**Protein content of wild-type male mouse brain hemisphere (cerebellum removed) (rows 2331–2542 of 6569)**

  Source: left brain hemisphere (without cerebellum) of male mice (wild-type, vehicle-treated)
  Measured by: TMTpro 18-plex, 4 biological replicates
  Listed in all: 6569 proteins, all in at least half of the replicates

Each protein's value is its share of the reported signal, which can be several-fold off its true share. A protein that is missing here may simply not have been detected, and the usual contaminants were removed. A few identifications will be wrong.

gene	protein	abundance (%)
Kcnma1	Calcium-activated potassium channel subunit alpha-1	0.011
Pafah1b2	Platelet-activating factor acetylhydrolase IB subunit alpha2	0.011
Arsb	Arylsulfatase B	0.011
Cox5a	Cytochrome c oxidase subunit 5A, mitochondrial	0.011
Elfn2	Protein phosphatase 1 regulatory subunit 29	0.011
Tsnax	Translin-associated protein X	0.011
Emd	Emerin	0.011
Hmga1	High mobility group protein HMG-I/HMG-Y	0.011
Cdc16	Cell division cycle protein 16 homolog	0.011
Isyna1	Inositol-3-phosphate synthase 1	0.011
Ankrd29	Ankyrin repeat domain 29	0.011
Gstk1	Glutathione S-transferase kappa 1	0.011
Arvcf	Splicing regulator ARVCF	0.011
Fbl	rRNA 2'-O-methyltransferase fibrillarin	0.011
Tomm40	Mitochondrial import receptor subunit TOM40 homolog	0.011
Tbc1d9b	TBC1 domain family member 9B	0.011
Kcnq2	Potassium voltage-gated channel subfamily KQT member 2	0.011
Cul4a	Cullin-4A	0.011
Cox7c	Cytochrome c oxidase subunit 7C, mitochondrial	0.011
Flad1	FAD synthase	0.011
Wdr26	WD repeat-containing protein 26	0.011
Ttc1	Tetratricopeptide repeat protein 1	0.011
Osbpl2	Oxysterol-binding protein-related protein 2	0.011
Ttc9b	Tetratricopeptide repeat protein 9B	0.011
Kiaa1549	UPF0606 protein KIAA1549	0.011
Myo1c	Unconventional myosin-Ic	0.011
Ildr2	Immunoglobulin-like domain-containing receptor 2	0.011
Armc10	Armadillo repeat-containing protein 10	0.011
Stxbp6	Syntaxin-binding protein 6	0.011
Nmt2	Glycylpeptide N-tetradecanoyltransferase 2	0.011
Slc9a1	Sodium/hydrogen exchanger 1	0.011
Rasa1	Ras GTPase-activating protein 1	0.011
Atp5mf	ATP synthase F(0) complex subunit f, mitochondrial	0.011
Sfxn1	Sideroflexin-1	0.011
Vps18	Vacuolar protein sorting-associated protein 18 homolog	0.011
Oxsr1	Serine/threonine-protein kinase OSR1	0.011
Mal2	Protein MAL2	0.011
Blvrb	Flavin reductase (NADPH)	0.011
Tmem65	Transmembrane protein 65	0.011
Pon2	Serum paraoxonase/arylesterase 2	0.011
Ppp1cb	Serine/threonine-protein phosphatase PP1-beta catalytic subunit	0.011
Dag1	Dystroglycan 1	0.011
Acy1	Aminoacylase-1	0.011
Nqo1	NAD(P)H dehydrogenase [quinone] 1	0.011
Drg1	Developmentally-regulated GTP-binding protein 1	0.011
Ctps1	CTP synthase 1	0.011
Mogs	Mannosyl-oligosaccharide glucosidase	0.011
Cryl1	Lambda-crystallin homolog	0.011
Nae1	NEDD8-activating enzyme E1 regulatory subunit	0.011
Prrt3	Proline-rich transmembrane protein 3	0.011
Nenf	Neudesin	0.011
Nudt11/Nudt10	Diphosphoinositol polyphosphate phosphohydrolase 3-beta	0.011
Ppig	Peptidyl-prolyl cis-trans isomerase G	0.011
Rab6b	Ras-related protein Rab-6B	0.011
Olfm2	Noelin-2	0.011
Ttpal	Alpha-tocopherol transfer protein-like	0.011
Prxl2b	Prostamide/prostaglandin F synthase	0.011
Tuba8	Tubulin alpha-8 chain	0.011
Ndufaf1	Complex I intermediate-associated protein 30, mitochondrial	0.011
Iscu	Iron-sulfur cluster assembly enzyme ISCU	0.011
Luc7l2	Putative RNA-binding protein Luc7-like 2	0.011
Col4a2	Collagen alpha-2(IV) chain	0.011
Pitpnc1	Cytoplasmic phosphatidylinositol transfer protein 1	0.011
Arfgap3	ADP-ribosylation factor GTPase-activating protein 3	0.011
Agap1	Arf-GAP with GTPase, ANK repeat and PH domain-containing protein 1	0.011
Smarca5	SWI/SNF-related matrix-associated actin-dependent regulator of chromatin subfamily A member 5	0.011
Pcsk1n	ProSAAS	0.011
Ggct	Gamma-glutamylcyclotransferase	0.011
Rps5	Small ribosomal subunit protein uS7	0.011
Slc25a46	Mitochondrial outer membrane protein SLC25A46	0.011
Cope	Coatomer subunit epsilon	0.011
Lars2	Probable leucine--tRNA ligase, mitochondrial	0.011
Srsf6	Serine/arginine-rich splicing factor 6	0.011
Tprg1l	Tumor protein p63-regulated gene 1-like protein	0.011
Fbxo41	F-box only protein 41	0.011
Cds2	Phosphatidate cytidylyltransferase 2	0.011
Psph	Phosphoserine phosphatase	0.011
Arhgef9	Rho guanine nucleotide exchange factor 9	0.011
Jam3	Junctional adhesion molecule C	0.011
Trappc10	Trafficking protein particle complex subunit 10	0.011
Chgb	Secretogranin-1	0.011
Marcks	Myristoylated alanine-rich C-kinase substrate	0.011
Slc9a6	Sodium/hydrogen exchanger 6	0.01
Fis1	Mitochondrial fission 1 protein	0.01
Sh3glb1	Endophilin-B1	0.01
Rragc	Ras-related GTP-binding protein C	0.01
Ado	2-aminoethanethiol dioxygenase	0.01
Ccdc22	Coiled-coil domain-containing protein 22	0.01
Zzef1	Zinc finger ZZ-type and EF-hand domain-containing protein 1	0.01
Tceal3	Transcription elongation factor A protein-like 3	0.01
Ttbk1	Tau-tubulin kinase 1	0.01
Nif3l1	NIF3-like protein 1	0.01
Mras	Ras-related protein M-Ras	0.01
Zyx	Zyxin	0.01
Babam1	BRISC and BRCA1-A complex member 1	0.01
Ufl1	E3 UFM1-protein ligase 1	0.01
Armc6	Armadillo repeat-containing protein 6	0.01
Tmem263	Transmembrane protein 263	0.01
Nherf2	Na(+)/H(+) exchange regulatory cofactor NHE-RF2	0.01
Ube2z	Ubiquitin-conjugating enzyme E2 Z	0.01
Mblac2	Acyl-coenzyme A thioesterase MBLAC2	0.01
Cpne7	Copine-7	0.01
Rps15a	Small ribosomal subunit protein uS8	0.01
Cacnb1	Voltage-dependent L-type calcium channel subunit beta-1	0.01
Lrrc4b	Leucine-rich repeat-containing protein 4B	0.01
Pnpo	Pyridoxine-5'-phosphate oxidase	0.01
Cyria	CYFIP-related Rac1 interactor A	0.01
Rab9b	Ras-related protein Rab-9B	0.01
Mtap	S-methyl-5'-thioadenosine phosphorylase	0.01
Cyld	Ubiquitin carboxyl-terminal hydrolase CYLD	0.01
Rsu1	Ras suppressor protein 1	0.01
Dtd1	D-aminoacyl-tRNA deacylase 1	0.01
Ppp6c	Serine/threonine-protein phosphatase 6 catalytic subunit	0.01
Aplp2	Amyloid beta precursor like protein 2	0.01
Plxnd1	Plexin-D1	0.01
Ca4	Carbonic anhydrase 4	0.01
Sgtb	Small glutamine-rich tetratricopeptide repeat-containing protein beta	0.01
Myg1	MYG1 exonuclease	0.01
Slc44a2	Choline transporter-like protein 2	0.01
Gpc4	Glypican-4	0.01
Stx16	Syntaxin-16	0.01
Gabrg2	Gamma-aminobutyric acid receptor subunit gamma-2	0.01
Sema4d	Semaphorin-4D	0.01
Copg2	Coatomer subunit gamma-2	0.01
Gabarapl1	Gamma-aminobutyric acid receptor-associated protein-like 1	0.01
Gfpt1	Glutamine--fructose-6-phosphate aminotransferase [isomerizing] 1	0.01
Ybx1	Y-box-binding protein 1	0.01
Adam11	Disintegrin and metalloproteinase domain-containing protein 11	0.01
S100a5	Protein S100-A5	0.01
Arl6	ADP-ribosylation factor-like protein 6	0.01
Ccsap	Centriole, cilia and spindle-associated protein	0.01
Nans	N-acetylneuraminate-9-phosphate synthase	0.01
Fahd1	Oxaloacetate tautomerase FAHD1, mitochondrial	0.01
Cpd	Carboxypeptidase D	0.01
Luc7l3	Luc7-like protein 3	0.01
Cnbp	CCHC-type zinc finger nucleic acid binding protein	0.01
Cbx5	Chromobox protein homolog 5	0.01
Nup155	Nuclear pore complex protein Nup155	0.01
Serpina1a/Serpina1c	Alpha-1-antitrypsin 1-1	0.01
Tbrg4	FAST kinase domain-containing protein 4	0.01
Hccs	Holocytochrome c-type synthase	0.01
Eif3m	Eukaryotic translation initiation factor 3 subunit M	0.01
Slc6a1	Sodium- and chloride-dependent GABA transporter 1	0.01
Abi2	Abl interactor 2	0.01
Arfip1	Arfaptin-1	0.01
Sart3	Spliceosome associated factor 3, U4/U6 recycling protein	0.01
Slc25a20	Mitochondrial carnitine/acylcarnitine carrier protein	0.01
Rnf123	E3 ubiquitin-protein ligase RNF123	0.01
Prmt8	Protein arginine N-methyltransferase 8	0.01
Fyn	Tyrosine-protein kinase Fyn	0.01
Tdrkh	Tudor and KH domain-containing protein	0.01
Bcat1	Branched-chain-amino-acid aminotransferase, cytosolic	0.01
Mlc1	Membrane protein MLC1	0.01
Adcyap1r1	Pituitary adenylate cyclase-activating polypeptide type I receptor	0.01
Dyrk1a	Dual specificity tyrosine-phosphorylation-regulated kinase 1A	0.01
Erbin	Erbin	0.01
Nsmf	NMDA receptor synaptonuclear signaling and neuronal migration factor	0.01
Akt1	RAC-alpha serine/threonine-protein kinase	0.01
Armc1	Armadillo repeat-containing protein 1	0.01
Rpl22	Large ribosomal subunit protein eL22	0.01
Ric8a	Chaperone Ric-8A	0.01
Arf6	ADP-ribosylation factor 6	0.01
Spire1	Protein spire homolog 1	0.01
Plcb3	1-phosphatidylinositol 4,5-bisphosphate phosphodiesterase beta-3	0.01
Rps14	Small ribosomal subunit protein uS11	0.01
Nav1	Neuron navigator 1	0.01
Snap29	Synaptosomal-associated protein 29	0.01
Necab1	N-terminal EF-hand calcium-binding protein 1	0.01
Vps35l	VPS35 endosomal protein-sorting factor-like	0.01
Erh	Enhancer of rudimentary homolog	0.01
Fkbp2	Peptidyl-prolyl cis-trans isomerase FKBP2	0.01
Tp53bp1	TP53-binding protein 1	0.0099
Map9	Microtubule-associated protein 9	0.0099
Rwdd1	RWD domain-containing protein 1	0.0099
Hnrnpf	Heterogeneous nuclear ribonucleoprotein F	0.0099
Map6d1	MAP6 domain-containing protein 1	0.0099
Acap2	Arf-GAP with coiled-coil, ANK repeat and PH domain-containing protein 2	0.0099
Mydgf	Myeloid-derived growth factor	0.0099
Ubfd1	Ubiquitin domain-containing protein UBFD1	0.0099
Mtx3	Metaxin	0.0099
Acsl4	Long-chain-fatty-acid--CoA ligase 4	0.0099
Stub1	E3 ubiquitin-protein ligase CHIP	0.0099
Ap1s1	AP-1 complex subunit sigma-1A	0.0099
Rb1cc1	RB1-inducible coiled-coil protein 1	0.0099
Thy1	Thy-1 membrane glycoprotein	0.0099
Q91V76	Ester hydrolase C11orf54 homolog	0.0099
Pdzd8	PDZ domain-containing protein 8	0.0098
Vps36	Vacuolar protein-sorting-associated protein 36	0.0098
Appl2	DCC-interacting protein 13-beta	0.0098
Denr	Density-regulated protein	0.0098
Akap10	A-kinase anchor protein 10, mitochondrial	0.0098
Plpbp	Pyridoxal phosphate homeostasis protein	0.0098
Lgalsl	Galectin-related protein	0.0098
Rgs7bp	Regulator of G-protein signaling 7-binding protein	0.0097
Trappc5	Trafficking protein particle complex subunit 5	0.0097
Pmpcb	Mitochondrial-processing peptidase subunit beta	0.0097
Ncln	BOS complex subunit NCLN	0.0097
Atp2c1	Calcium-transporting ATPase type 2C member 1	0.0097
Srrm1	Serine/arginine repetitive matrix protein 1	0.0097
Lzts1	Leucine zipper putative tumor suppressor 1	0.0097
Fam171b	Protein FAM171B	0.0097
Evi5l	Ecotropic viral integration site 5 like	0.0097
Chmp7	Charged multivesicular body protein 7	0.0097
Ccdc47	PAT complex subunit CCDC47	0.0097
Rps24	Small ribosomal subunit protein eS24	0.0097
Clpb	Mitochondrial disaggregase	0.0097
Gga1	ADP-ribosylation factor-binding protein GGA1	0.0097
Dtymk	Thymidylate kinase	0.0097
Hras	GTPase HRas	0.0097
Cmbl	Carboxymethylenebutenolidase homolog	0.0097
Rbm3	RNA-binding protein 3	0.0096
Rdh14	Retinol dehydrogenase 14	0.0096